APZ42_016347 (DNA topoisomerase 2) in Daphnia magna

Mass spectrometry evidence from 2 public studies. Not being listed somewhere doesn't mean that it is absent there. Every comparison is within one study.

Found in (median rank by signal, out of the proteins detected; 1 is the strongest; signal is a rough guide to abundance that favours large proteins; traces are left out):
- whole organism — no. 570 of 2300 (1 study)
- gut — no. 1200 of 5000 (1 study)
- whole body — no. 1200 of 4400 (1 study)